Homo sapiens KDM6A – Lysine-specific demethylase 6A

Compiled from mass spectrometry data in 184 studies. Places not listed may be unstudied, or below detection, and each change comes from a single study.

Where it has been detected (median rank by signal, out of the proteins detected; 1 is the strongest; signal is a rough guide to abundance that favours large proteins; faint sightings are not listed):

bronchial epithelial cells: no. 460 of 3700 (1 study)
Merkel cell carcinoma xenograft tumor (Homo sapiens with Mus musculus): no. 1900 of 11000 (1 study)
D283 Med cells: no. 2100 of 9600 (1 study)
blastocyst: no. 1900 of 5800 (1 study)
TEX cells: no. 2300 of 6800 (1 study)
OV231 cells: no. 2400 of 7200 (1 study)
OV81.2 cells: no. 2400 of 7200 (1 study)
U-937 cells: no. 1700 of 3400 (2 studies, 1300 to 2100)
KBM-7 cells: no. 2600 of 7500 (1 study)
LNCaP AI cells: no. 2500 of 6700 (1 study)
naive pluripotent stem cells: no. 2200 of 4300 (1 study)
fibroblasts (Homo sapiens with Human betaherpesvirus 5): no. 2800 of 6900 (1 study)
Flp-In T-REx 293 cells: no. 3200 of 8300 (1 study)
Huh7 cells (Homo sapiens with SARS coronavirus): no. 2900 of 6500 (1 study)
low-density neutrophils: no. 2100 of 3200 (1 study)
HEK293T cells (Homo sapiens with Severe acute respiratory syndrome coronavirus 2): no. 2700 of 5200 (1 study)
NCI-H929 cells: no. 3500 of 8500 (1 study)
BT-20 cells: no. 3500 of 8100 (1 study)
iPSC-derived neuronal cells: no. 3400 of 7600 (1 study)
Huh7 cells (Homo sapiens with MERS coronavirus): no. 3300 of 6900 (1 study)
NALM-6 cells: no. 3600 of 8100 (1 study)
HMC3 cells: no. 3700 of 8100 (2 studies, 2200 to 5100)
VCaP cells: no. 3500 of 7100 (1 study)
N/TERT-1 keratinocytes: no. 3400 of 6900 (1 study)
T-ALL cells: no. 3600 of 7500 (1 study)
22Rv1 cells: no. 3600 of 7300 (1 study)
JJN-3 cells: no. 3800 of 8400 (1 study)
germinal vesicle oocytes: no. 3400 of 6000 (1 study)
HAP1 cells: no. 3700 of 7200 (3 studies, 2700 to 5700)
CD4+ T cells: no. 3800 of 7700 (1 study)
MM.1S cells: no. 4000 of 8300 (1 study)
HFFF-TERT fibroblasts (Homo sapiens with human cytomegalovirus): no. 3900 of 7300 (1 study)
HaCaT cells (Homo sapiens with Human alphaherpesvirus 1): no. 3700 of 6600 (1 study)
PEO1 cells: no. 3700 of 6300 (1 study)
mesenchymal stem cells: no. 3700 of 6300 (1 study)
K562 cells: no. 4000 of 7100 (10 studies, middle half 3500 to 4700)
LNCaP cells: no. 3800 of 6500 (4 studies, 3400 to 4900)
OVCAR-3 cells: no. 4400 of 8700 (2 studies, 2100 to 6800)
fibroblasts: no. 3900 of 6800 (1 study)
OCI-Ly1 cells: no. 4300 of 7900 (1 study)
MCF7 and T47D cells: no. 4100 of 7400 (1 study)
SW620 cells: no. 4100 of 7200 (2 studies, 3600 to 4500)
MCF7 cells: no. 4300 of 8000 (4 studies, 3700 to 5800)
RC-K8 cells: no. 4300 of 7800 (1 study)
Jurkat cells: no. 4400 of 8400 (2 studies, 2800 to 6100)
K029A cells: no. 3900 of 6600 (1 study)
HaCaT cells: no. 4000 of 6600 (1 study)
induced pluripotent stem cells: no. 4400 of 8000 (8 studies, middle half 3800 to 4800)
HEK293 cells: no. 4300 of 7700 (17 studies, middle half 2800 to 4600)
2-cell embryo: no. 3900 of 6100 (1 study)
Huh7 cells: no. 4300 of 7600 (5 studies, 3100 to 4500)
HEK293T cells: no. 4200 of 7100 (12 studies, middle half 3700 to 4400)
cancer cell lines: no. 4300 of 7300 (1 study)
GAMG cells: no. 4100 of 6600 (1 study)
iPSC-derived neurons: no. 4000 of 6300 (2 studies, 3100 to 4900)
hESC-derived organoids: no. 4300 of 7200 (1 study)
prostate cancer cells: no. 4700 of 8400 (2 studies, 3700 to 5600)
LM2 cells: no. 4300 of 7100 (1 study)
Huh7 cells (Homo sapiens with Severe acute respiratory syndrome coronavirus 2): no. 4500 of 7600 (1 study)
BT-549 cells: no. 4500 of 7500 (1 study)
HT-1080 cells: no. 4900 of 8900 (1 study)
cerebral organoids: no. 4600 of 7800 (1 study)
Flp-In 293 cells: no. 4600 of 7700 (1 study)
peripheral blood mononuclear cells: no. 4100 of 5900 (1 study)
iPSC-derived macrophages: no. 5100 of 9100 (1 study)
cultured breast cell line: no. 4500 of 6900 (1 study)
CD34+ hematopoietic stem/progenitor cells: no. 4500 of 7000 (1 study)
293T cells (Homo sapiens with Severe acute respiratory syndrome coronavirus 2): no. 4700 of 7600 (1 study)
A375 cells: no. 5000 of 8600 (2 studies)
SW1463 cells: no. 5000 of 8600 (1 study)
293T cells: no. 4800 of 7600 (1 study)
cervical squamous cell carcinoma cells: no. 4400 of 6300 (1 study)
HepG2 cells: no. 5200 of 8900 (2 studies, 4000 to 6300)
H460 cells: no. 4500 of 6500 (1 study)
OECM-1 cells: no. 4500 of 6700 (1 study)
SK-MEL-2 cells: no. 4500 of 6600 (1 study)
KM12C cells: no. 4600 of 6800 (1 study)
MAST109 cells: no. 5200 of 8700 (1 study)
SW480 cells: no. 5000 of 7900 (3 studies, 4700 to 5900)
ovarian tumor: no. 5300 of 8900 (1 study)
MDA-MB-468 cells: no. 5900 of 11000 (1 study)
PANC-1 cells: no. 5200 of 8500 (2 studies, 5000 to 5500)
embryonic stem cells: no. 5400 of 9000 (3 studies, 4600 to 5600)
SH-SY5Y cells: no. 5500 of 9400 (4 studies, 4800 to 6000)
iPSC-derived cardiomyocytes: no. 5300 of 8600 (2 studies, 4200 to 6400)
MEL202 R625G-DEG cells: no. 5100 of 7900 (1 study)
LP-1 cells: no. 5200 of 8100 (1 study)
A549 cells (Homo sapiens with Influenza A virus): no. 5400 of 8800 (2 studies, 4600 to 6200)
KCNR cells: no. 5400 of 8700 (1 study)
Mast97 cells: no. 5400 of 8700 (1 study)
embryoid bodies: no. 4900 of 7200 (1 study)
MV4-11 cells: no. 5300 of 8100 (2 studies, 4500 to 6000)
SK-MEL-28 cells: no. 6100 of 11000 (1 study)
TT cells: no. 5300 of 8100 (1 study)
A549 cells: no. 5000 of 7200 (4 studies, 3500 to 6400)
HMy2.C1R cells: no. 5200 of 7700 (1 study)
ARPE-19 cells: no. 5400 of 8300 (1 study)
T-REx-293 cells: no. 5600 of 8900 (1 study)
U2OS cells: no. 5300 of 8000 (1 study)
COR-L24 cells: no. 5500 of 8500 (1 study)
Calu-3 cells (Homo sapiens with Severe acute respiratory syndrome coronavirus 2): no. 5200 of 7400 (1 study)
OPM-2 cells: no. 5500 of 8100 (1 study)
1321N1 cells: no. 6300 of 11000 (1 study)
HCT116 cells: no. 6000 of 9900 (2 studies, 5600 to 6500)
HT-29 cells: no. 5900 of 9400 (2 studies, 5800 to 6000)
HEK293 Flp-In cells: no. 5600 of 8400 (1 study)
iPSC-derived neural cells: no. 5600 of 8300 (1 study)
IMR-90 cells: no. 5500 of 8100 (1 study)
LS1034 cells: no. 5500 of 7900 (1 study)
PSN1 cells: no. 5800 of 8900 (1 study)
MDA-MB-231 cells: no. 6100 of 9500 (2 studies, 5700 to 6400)
mammary xenograft tumor (Homo sapiens with Mus musculus): no. 5600 of 8100 (1 study)
foreskin fibroblasts: no. 5900 of 9000 (1 study)
PC-3 cells: no. 6000 of 9000 (1 study)
NCI-H660 cells: no. 6600 of 9500 (1 study)

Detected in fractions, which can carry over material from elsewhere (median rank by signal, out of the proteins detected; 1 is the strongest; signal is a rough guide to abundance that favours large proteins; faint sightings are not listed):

Huh7 cells, nucleus: no. 780 of 4200 (1 study)
HEK293 cells, chromatin: no. 1100 of 4500 (1 study)

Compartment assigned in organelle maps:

nucleus: NCI-H1568 cells, NCI-H2009 cells, NCI-H727 cells, Flp-In 293 cells, HEK293 cells, iNeurons

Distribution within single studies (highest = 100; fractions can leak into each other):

CAL-51 cells 100, MCF7 cells 81, T47D cells 80, MDA-MB-157 cells 74, down to HCC38 cells 48
SUM185PE cells 100, MDA-MB-453 cells 86, MDA-MB-231 cells 72, HCC1599 cells 68, down to HCC2157 cells 32
SK-MEL-3 cells 100, SH-4 cells 27, SK-MEL-1 cells 23, G-361 cells 15, down to A375 cells 8
ALL-PO cells 100, RPMI-8402 cells 91, RCH-ACV cells 89, COG-LL-319h cells 85, down to COG-LL-394h cells 16
HEK293T cells 100, U2OS cells 57, RPE1 cells 57, HCT116 cells 46
fractions of neural stem cells: nucleus 100, whole 22, cytosol 12

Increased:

human induced pluripotent stem cells 201B7 vs human dermal fibroblasts HDF1388 in culture; iPSC 201B7 vs parental dermal fibroblasts: 8.8-fold (n=3)
human KOLF2.1J iPSCs differentiated into neurons in culture; day 21 of neuronal differentiation vs undifferentiated iPSCs: 1.9-fold (n=5)
human KOLF2.1J iPSCs differentiated into neurons in culture; day 28 of neuronal differentiation vs undifferentiated iPSCs: 3.3-fold (n=5)
human K029A melanoma cells; chronic BRAF-inhibitor resistant vs parental, both DMSO-treated: 1.5-fold (n=3)
human LNCaP prostate cancer cells vs human RWPE-1 benign prostate epithelial cells; LNCaP prostate cancer cells vs benign RWPE-1 cells, both in MEM: 1.9-fold (n=3)
early-stage non-small cell lung cancer tumours; large cell neuroendocrine carcinoma vs adenocarcinoma: 1.5-fold (n=10)
human SH-SY5Y neuroblastoma cells; retinoic acid then retinoic acid plus TPA in 10% FBS for 6 days vs undifferentiated: 1.5-fold (n=3)
human SKOV3-IP1 ovarian cancer cells; 500 nM decitabine vs untreated: 2.3-fold (n=3)
human SW620 colorectal adenocarcinoma cells vs human SW480 colorectal adenocarcinoma cells; SW620 vs SW480 cells: 1.4-fold (n=3)

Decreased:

human A375 melanoma cells; vemurafenib (24 h) vs untreated: quantified only in untreated (n=3)
primary B cells isolated from human peripheral blood and cultured; EBV infection (7 days) vs uninfected: 1.3-fold (n=3)
patient-derived GNS166 glioma stem cells cultured as adherent neural stem cell cultures; 5 µM FRB44 vs untreated: 1.7-fold (n=4)
human HEK293 wild-type cells; hypoxia (1% O2, 1 week) vs normoxia (21% O2): 1.5-fold (n=3)
human HEK293T cells; cysteine-free medium vs complete medium (24 h): 1.7-fold (n=4)
human HEK293T cells; MLN4924 vs DMSO in cysteine-free medium: 1.9-fold (n=4)
human HMC3 microglial cells; Torin2 (24 h) vs DMSO: 1.5-fold (n=3)
human Huh7.5 hepatoma cells transduced with lentivirus; Zika virus infection vs mock, in empty-vector control cells: 2.8-fold (n=4)
human Huh7.5 hepatoma cells transduced with lentivirus; dengue virus 2 infection vs mock, in empty-vector control cells: 2.5-fold (n=5)
proliferative early-passage human IMR90 lung fibroblasts; Inflachromene (5 days) vs untreated: 1.6-fold (n=3)
proliferative early-passage human IMR90 lung fibroblasts; DMAG-17 (3 days) vs untreated: 1.5-fold (n=3)
induced hepatocytes differentiated from human iPSCs in culture vs human induced pluripotent stem cells; induced hepatocytes vs iPSCs, both control: 1.6-fold (n=5)
human hiPSC-derived Ngn2-induced neurons vs human hiPSCs; Ngn2-induced neurons (18 days) vs hiPSCs: 5.1-fold (n=2)
H9 human embryonic stem cells differentiating into induced neurons by NGN2 induction; day 8 vs day 0 of neuronal differentiation: 1.6-fold (n=2)
H9 human embryonic stem cells differentiating into induced neurons by NGN2 induction; day 10 vs day 0 of neuronal differentiation: 1.6-fold (n=2)
H9 human embryonic stem cells differentiating into induced neurons by NGN2 induction; day 12 vs day 0 of neuronal differentiation: 1.6-fold (n=2)
human iPSC-derived cardiomyocytes; day 60 vs day 5 of maturation, wild type: 3.5-fold (n=3)
human Ff-I01 iPSCs differentiated into hepatocyte-like cells in 2D culture; day 21 of differentiation vs day 0 iPSCs: 1.5-fold (n=3)
human K562 chronic myeloid leukemia cells and their imatinib-resistant derivative ImR; imatinib-resistant ImR vs parental K562, both drug-free: 1.3-fold (n=4)
human LNCaP cells; compound T (48 h) vs DMSO: 2.6-fold (n=3)
human MDA-MB-231 breast cancer cells; palbociclib (7 days) vs DMSO, serum-free medium for the last 24 h: 1.4-fold (n=3)
human ReNcell neural stem cells differentiated into neurons; day 18 vs day 0 of neuronal induction, 2D culture: 1.5-fold (n=2)
human SH-SY5Y neuroblastoma cells; differentiation for 10 days vs undifferentiated, wild type: 1.8-fold (n=3)
in vitro stimulated primary human T cells; chronic vs acute stimulation at day 8: 3.6-fold (n=3)
chromatin fraction of human U2OS cells; H2O2 (20 min) vs untreated: 1.6-fold (n=4)
chromatin fraction of human U2OS cells; H2O2 (60 min) vs untreated: 1.7-fold (n=4)

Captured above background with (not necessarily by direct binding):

co-immunoprecipitations from human A549-ACE2 cells; anti-SND1 pull-down vs IgG, SARS-CoV-2 infected cells: 2.3-fold (n=2)
streptavidin pull-downs of BioID-labelled proteins from human Flp-In T-REx 293 cells; PIH1D1 BioID vs EGFP BioID, with FBS: quantified only in PIH1D1 FBS (n=3)
streptavidin pull-downs of biotinylated proteins from human HAP1 cells; TurboID-PARP7 pull-down vs parental cells without TurboID: 12-fold (n=3)
endogenous immunoprecipitations from human HEK293T cells; ASH2L IP vs IgG control IP: quantified only in ASH2L IP (n=3)
endogenous immunoprecipitations from human HEK293T cells; RBBP5 IP vs IgG control IP: quantified only in RBBP5 IP (n=3)
streptavidin pull-downs from human HEK293T cells transiently expressing BirA* fusion proteins; HDAC1-BirA* pull-down vs BirA*-NLS: 2.7-fold (n=3)
streptavidin pull-downs from human HEK293T cells transiently expressing BirA* fusion proteins; BirA*-CoREST1 pull-down vs BirA*-NLS: 2.1-fold (n=3)
streptavidin pull-downs of biotinylated proteins from human HEK293T cells expressing miniTurbo fusions; MAFG miniTurbo pull-down (DMSO) vs NLS-miniTurbo control: 27-fold (n=2)
streptavidin pull-downs of biotinylated proteins from human HEK293T cells expressing miniTurbo fusions; ZNF746 miniTurbo pull-down (DMSO) vs NLS-miniTurbo control: quantified only in ZNF746 DMSO (n=3)
RIME pull-downs from human LNCaP prostate cancer cells; ARNTL pull-down vs IgG, cells treated with enzalutamide for 48 h: 5.6-fold (n=4)
streptavidin pull-downs of BioID fusions from human LNCaP cells; FOXA1-BioID vs GFP-BioID: 3.4-fold (n=3)
neutravidin pull-downs of biotinylated proteins from human NB4 cells expressing BirA ligase; C/EBPα p42-BirA vs BirA alone: 5.1-fold (n=8)
neutravidin pull-downs of biotinylated proteins from human NB4 cells expressing BirA ligase; C/EBPα p30-BirA vs BirA alone: 4.2-fold (n=4)
RIME chromatin pull-downs from human VCaP cells; SUMO2/3 pull-down vs IgG control pull-down, vehicle-treated: 23-fold (n=3)

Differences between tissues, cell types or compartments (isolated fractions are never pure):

Homo sapiens CD4+ T cells; nucleus vs cytosol, resting cells: 7.5-fold higher (n=3)
Homo sapiens foreskin fibroblasts; nuclear vs cytoplasmic fraction, mock-infected: quantified only in Nucleus mock (n=3)
Homo sapiens HEK293F cells; nuclear fraction vs cytoplasmic fraction: quantified only in nucleus input (n=4)
human neural stem cells; nucleus vs whole cell input: 4.2-fold higher (n=4)
human neural stem cells; nucleus vs cytosol: 6.8-fold higher (n=4)

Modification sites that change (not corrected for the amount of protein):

K23 acetylation (O15550): human HAP1 cells; MS-275 (3 µM, 24 h) vs untreated: 1.4-fold lower (n=3)
K799 acetylation (O15550): human HAP1 cells; HDAC3 knockout with catalytically inactive HDAC3 vs wild type: 1.4-fold higher (n=3)
S769 phosphorylation (O15550): human BT-474 cells; 10% serum (10 min) vs untreated: 1.8-fold lower (n=4)
S769 phosphorylation (O15550): human cardiac myocytes (HCM) in culture; 10% serum (10 min) vs untreated: 3.6-fold lower (n=4)
S769 phosphorylation (O15550): human NCI-H358 lung cancer cells; MRTX1257 (24 h) vs DMSO: 1.3-fold higher (n=4)
S769 phosphorylation (O15550): human ML-1 cells; 10% serum (10 min) vs untreated: 2.4-fold lower (n=4)
S769 phosphorylation (O15550): human pluripotent stem cells differentiating into cerebral organoids; 4 days vs 0 min of differentiation: 1.4-fold higher (n=4)
S818 phosphorylation (O15550): human BL-2 Burkitt lymphoma cells; 30 min anti-IgM stimulation vs unstimulated, both with DMSO solvent: 1.4-fold lower (n=2)
S818 phosphorylation (O15550): human OVCAR5 ovarian cancer cells; cisplatin for 24 h vs untreated, V5-CT45 cells: 1.8-fold higher (n=4)
S829 phosphorylation (O15550): human D425 medulloblastoma cells; Prostetin (250 nM, 1 h) vs DMSO, both stimulated with bFGF: 1.9-fold higher (n=3)